## TRAF7, E3 ubiquitin-protein ligase TRAF7 in Homo sapiens

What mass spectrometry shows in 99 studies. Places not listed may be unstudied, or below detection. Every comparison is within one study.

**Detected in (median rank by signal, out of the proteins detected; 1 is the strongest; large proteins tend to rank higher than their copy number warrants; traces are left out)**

1321N1 cells; rank 3400 of 11000 (1 study)
cultured breast cell line; rank 2900 of 6900 (1 study)
IMR-90 cells; rank 3100 of 8100 (1 study)
HT-29 cells; rank 3000 of 7100 (2 studies, 2200 to 3700)
NCI-H1975 cells; rank 3300 of 7900 (1 study)
PANC-1 cells; rank 3600 of 8200 (2 studies, 1400 to 5900)
blastocyst; rank 3400 of 5800 (1 study)
RC-K8 cells; rank 3900 of 7800 (1 study)
A431 cells; rank 4000 of 8000 (2 studies, 3500 to 4600)
SK-MEL-147 cells; rank 4100 of 8000 (1 study)
SCaBER cells; rank 3400 of 5400 (1 study)
D283 Med cells; rank 4600 of 9600 (1 study)
SK-MEL-2 cells; rank 4300 of 8000 (1 study)
LPS141 cells; rank 4400 of 8200 (1 study)
A375 cells; rank 4200 of 7600 (2 studies)
dermal microvascular endothelial cells; rank 3900 of 6500 (1 study)
BLM cells; rank 4300 of 7700 (1 study)
MCF7 cells; rank 4300 of 7800 (5 studies, 2600 to 5100)
induced pluripotent stem cells; rank 4300 of 7600 (2 studies, 3700 to 5000)
HT-1080 cells; rank 4600 of 8500 (2 studies, 4400 to 4900)
HaCaT cells (Homo sapiens with Human alphaherpesvirus 1); rank 3800 of 5800 (1 study)
U2OS cells; rank 4500 of 7800 (4 studies, 3700 to 5300)
Flp-In T-REx 293 cells; rank 4600 of 8300 (1 study)
MDA-MB-468 cells; rank 5300 of 11000 (1 study)
Huh7 cells; rank 4700 of 8600 (2 studies, 3900 to 5500)
germinal vesicle oocytes; rank 4000 of 6000 (1 study)
HEK293 cells; rank 4800 of 8800 (4 studies, 4200 to 5700)
NCI-H2030 cells; rank 4600 of 7900 (1 study)
HEK293T cells; rank 4600 of 7800 (4 studies, 3600 to 5500)
K562 cells; rank 4700 of 7800 (2 studies, 4400 to 4900)
HaCaT cells; rank 4400 of 7100 (2 studies, 3700 to 5200)
colorectal cancer organoids; rank 4200 of 6200 (1 study)
iPSC-derived dopaminergic neurons; rank 5000 of 8800 (1 study)
RKO cells; rank 4500 of 7100 (2 studies, 4100 to 4900)
LS180 cells; rank 5700 of 11000 (1 study)
SUM159PT cells; rank 4600 of 7200 (1 study)
liver sinusoidal endothelial cells; rank 4500 of 6800 (1 study)
OVCAR-8 cells; rank 4500 of 6600 (1 study)
glioblastoma cells; rank 4700 of 7200 (1 study)
embryoid bodies; rank 5400 of 9500 (1 study)
Flp-In 293 cells; rank 4800 of 7700 (1 study)
peripheral blood mononuclear cells; rank 4400 of 6300 (1 study)
MM.1S cells; rank 5000 of 8300 (1 study)
GSC456 glioblastoma stem cells; rank 4600 of 7000 (1 study)
MCF7 and T47D cells; rank 4800 of 7400 (1 study)
HCT116 cells; rank 5300 of 9000 (3 studies, 4500 to 5300)
A-498 cells; rank 4900 of 7400 (1 study)
JJN-3 cells; rank 5200 of 8400 (1 study)
giant cell tumor of bone cells; rank 4800 of 7000 (1 study)
umbilical vein endothelial cells; rank 4600 of 6700 (1 study)
MEL202 R625G-DEG cells; rank 5100 of 7900 (1 study)
SK-MEL-28 cells; rank 6000 of 11000 (1 study)
SW1990 cells; rank 4900 of 7000 (1 study)
HFFF-TERT fibroblasts (Homo sapiens with human cytomegalovirus); rank 5000 of 7300 (1 study)
Jurkat cells; rank 5100 of 7500 (1 study)
kidney tubular epithelial cells; rank 5700 of 9200 (1 study)
brain endothelial cells; rank 5500 of 8500 (1 study)
T-REx-293 cells; rank 5700 of 8900 (1 study)
aortic endothelial cells; rank 5700 of 8600 (1 study)
A549 cells; rank 5700 of 8600 (2 studies, 5200 to 6200)
embryonic stem cells; rank 5800 of 8900 (1 study)
HEK293 Flp-In cells; rank 5700 of 8400 (1 study)
HUVEC; rank 5700 of 8500 (3 studies, 4200 to 6400)
kidney endothelial cells; rank 5800 of 8500 (1 study)
blood outgrowth endothelial cells; rank 5800 of 8300 (1 study)
MDA-MB-231 cells; rank 6200 of 9500 (2 studies, 5900 to 6500)
lymphoma cell lines; rank 6100 of 9100 (1 study)
lung endothelial cells; rank 5900 of 8500 (1 study)
head and neck squamous cell carcinoma tumor; rank 6100 of 9200 (1 study)
liver endothelial cells; rank 5900 of 8400 (1 study)
foreskin fibroblasts; rank 6100 of 8800 (1 study)
SNU-C5 cells (Homo sapiens with Escherichia coli); rank 6200 of 9100 (1 study)
Merkel cell carcinoma xenograft tumor (Homo sapiens with Mus musculus); rank 6900 of 11000 (1 study)

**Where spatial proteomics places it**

cytosol, including cytoskeleton; HCC827 cells, NCI-H322 cells, U251 cells

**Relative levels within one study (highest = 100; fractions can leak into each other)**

NCI-H1975 cells 100, MCF7 cells 90, A431 cells 89, SK-MEL-147 cells 61, down to Jurkat cells 30
fractions of HEK293T cells: REEP5-positive ER membrane vesicles 100, whole 28, microsomes 28
fractions of HEK293T cells: SEC61b-positive ER membrane vesicles 100, microsomes 67, whole 41

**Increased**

human HCT116 cells with auxin-inducible degron-tagged UPF1 | auxin-induced UPF1 depletion (24 h) vs DMSO | 1.9-fold (n=4)
human hiPSC-derived Ngn2-induced neurons vs human hiPSCs | Ngn2-induced neurons (18 days) vs hiPSCs | 3.1-fold (n=2)
human Ff-I01 iPSCs differentiated into hepatocyte-like cells in 2D culture | day 17 of differentiation vs day 0 iPSCs | 1.9-fold (n=2)
human MCF7 breast cancer cells | long-term estrogen-deprived (LTED) vs parental, both serum-starved and unstimulated | 1.5-fold (n=3)
tissue-engineered human veins | reconditioning with whole blood vs decellularized | 1.6-fold (n=15)

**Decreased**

adrenal gland tissue from children | adrenocortical tumour vs normal adrenal tissue | 1.6-fold (n=32)
embryoid bodies differentiated from human hi12 iPSCs vs human hi12 induced pluripotent stem cells | embryoid bodies vs iPSCs | 1.7-fold (n=3)
human HCT116 cells | indisulam (24 h) vs DMSO | 2-fold (n=6)
human HEK293T cells | chronic heat stress 39 °C for 4 days vs 37 °C, wild type | 1.5-fold (n=3)
human HEK293T cells | chronic heat stress 39 °C for 1 day vs 37 °C, Hsp90α knockout | 2.2-fold (n=3)
human HEK293T cells | chronic heat stress 39 °C for 4 days vs 37 °C, Hsp90α knockout | 1.8-fold (n=3)
human HEK293T cells | chronic heat stress 39 °C for 1 day vs 37 °C, Hsp90β knockout | 1.7-fold (n=3)
human HepG2 hepatoma cells | diclofenac plus interleukin-6 vs interleukin-6 alone | 1.9-fold (n=3)
human HepG2 hepatoma cells | diclofenac vs DMSO vehicle | 1.8-fold (n=3)
proliferative early-passage human IMR90 lung fibroblasts | DMAG-17 (3 days) vs untreated | 1.8-fold (n=3)
human induced pluripotent stem cells 201B7 vs human dermal fibroblasts HDF1388 in culture | iPSC 201B7 vs parental dermal fibroblasts | 2.2-fold (n=3)
lysosomes isolated by Lyso-IP from human K562 CRISPRi cells (total lysosomal extract) | ATP6V1E1 knockdown vs non-targeting control | 1.6-fold (n=3)
human LNCaP prostate cancer cells vs human RWPE-1 benign prostate epithelial cells | LNCaP prostate cancer cells vs benign RWPE-1 cells, both in MEM | 1.6-fold (n=3)
human LNCaP cells | compound T (48 h) vs DMSO | 2-fold (n=3)
human MCF-7 breast cancer cells FACS-sorted from 3D spheroids | co-culture with neural progenitor cells vs spheroids alone | 1.5-fold (n=4)
Mel-167 circulating melanoma tumor cell line with doxycycline-inducible CTTN shRNA | doxycycline-induced CTTN knockdown vs uninduced | 1.7-fold (n=3)
human PANC-1 pancreatic cancer cells | RMC-7977 (168 h) vs DMSO | 1.7-fold (n=3)
human PaTu-8902 pancreatic cancer cells | 5 uM brequinar (7 days) vs DMSO | 1.3-fold (n=3)
human induced pluripotent stem cell-derived retinal pigment epithelium monolayers | 12 h after enzymatic dissociation vs undissociated monolayer | 1.9-fold (n=3)
human induced pluripotent stem cell-derived retinal pigment epithelium monolayers | 48 h after enzymatic dissociation vs undissociated monolayer | 1.7-fold (n=3)
PMA-differentiated human THP-1 macrophages | MVA infection with cytosine arabinoside (12 h) vs mock-infected (12 h) | 1.4-fold (n=2)

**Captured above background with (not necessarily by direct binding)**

GFP-Trap pull-downs from human HEK293 cells overexpressing EGFP-tagged constructs | EGFP-MAST1 truncation mast27 pull-down vs EGFP alone | quantified only in MAST1 trunc 27 (n=3)
anti-FLAG pull-downs from human HEK293T cells | FLAG-SCRIB pull-down vs control pull-down | 510-fold (n=9)
streptavidin pull-downs from human HEK293T cells | miniTurbo-CSNK1G1 (30 min biotin) vs miniTurbo-V5 alone (60 min biotin) | quantified only in CK1γ1 bait (n=3)
Strep/FLAG-tag pull-downs from human HEK293T cells | LCA5 pull-down vs RAF1 control pull-down, in Cas9 control cells | quantified only in control LCA5 (n=4)
Strep/FLAG-tag pull-downs from human HEK293T cells | LCA5 pull-down vs RAF1 control pull-down, in TTC30B knockout cells | quantified only in B-KO LCA5 (n=4)
Strep/FLAG-tag pull-downs from human HEK293T cells | LCA5 pull-down vs RAF1 control pull-down, in TTC30A/B double knockout cells | quantified only in double-KO LCA5 (n=4)
anti-FLAG pull-downs from human HEK293T cells co-expressing Tri1 residues 1-128-Strep | FLAG-TRAF7 WD40 pull-down vs empty FLAG vector, with Tri1 1-128-Strep co-expressed | 11000-fold (n=3)
streptavidin pull-downs of APEX-biotinylated proteins from tetracycline-induced human U2OS cells under sodium arsenate stress | G3BP1-APEX vs NES-APEX pull-down, both with DMSO and arsenate stress | 2.4-fold (n=3)
streptavidin pull-downs of APEX-biotinylated proteins from tetracycline-induced human U2OS cells under sodium arsenate stress | G3BP1-APEX vs NES-APEX pull-down, both with QUMA-1 and arsenate stress | 3.3-fold (n=4)

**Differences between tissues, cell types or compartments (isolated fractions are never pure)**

Homo sapiens CD4+ T cells | nucleus vs cytosol, resting cells | 2.9-fold lower (n=3)
Homo sapiens CD4+ T cells | membrane/organelle fraction vs cytosol, resting cells | 1.7-fold lower (n=3)
extracellular vesicles from conditioned medium of human Jurkat cells | 100,000 g pellet vs 10,000 g pellet | 4.6-fold higher (n=3)

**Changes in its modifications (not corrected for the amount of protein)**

S108 phosphorylation (Q6Q0C0): washed blood platelets from healthy adult volunteers | CRP-XL (10 µg/ml, 5 min) vs resting | 1.7-fold higher (n=5)
S108 phosphorylation (Q6Q0C0): human SW837 colorectal cancer cells | MRTX1257 (72 h) vs DMSO | 1.3-fold lower (n=4)
S13 phosphorylation (Q6Q0C0): human cardiac myocytes (HCM) in culture | 10% serum (10 min) vs untreated | 42-fold higher (n=4)
S17 phosphorylation (Q6Q0C0): human cardiac myocytes (HCM) in culture | 10% serum (10 min) vs untreated | 2.7-fold higher (n=4)
S17 phosphorylation (Q6Q0C0): human HaCaT cells | 10% serum (10 min) vs untreated | 86-fold lower (n=4)
S61 phosphorylation (Q6Q0C0): human BT-474 cells | 10% serum (10 min) vs untreated | 7.6-fold higher (n=4)
S61 phosphorylation (Q6Q0C0): human cardiac myocytes (HCM) in culture | 10% serum (10 min) vs untreated | 1.5-fold higher (n=4)
S61 phosphorylation (Q6Q0C0): human HaCaT cells | 10% serum (10 min) vs untreated | 3.6-fold higher (n=4)
S61 phosphorylation (Q6Q0C0): human ML-1 cells | 10% serum (10 min) vs untreated | 1.9-fold higher (n=4)
S61 phosphorylation (Q6Q0C0): human OVCAR5 ovarian cancer cells | cisplatin for 24 h vs untreated, V5-CT45 cells | 1.9-fold higher (n=4)
S86 phosphorylation (Q6Q0C0): human RPE1 epithelial cells | DYRK1B-SFB overexpression (doxycycline, 36 h) vs DYRK1B control line | 1.6-fold higher (n=2)
S88 phosphorylation (Q6Q0C0): human U2OS cells | thapsigargin with PERK inhibitor (2 h) vs thapsigargin alone (1 h) | 8.9-fold higher (n=4)
T82 phosphorylation (Q6Q0C0): human HaCaT cells | 10% serum (10 min) vs untreated | 4.9-fold lower (n=4)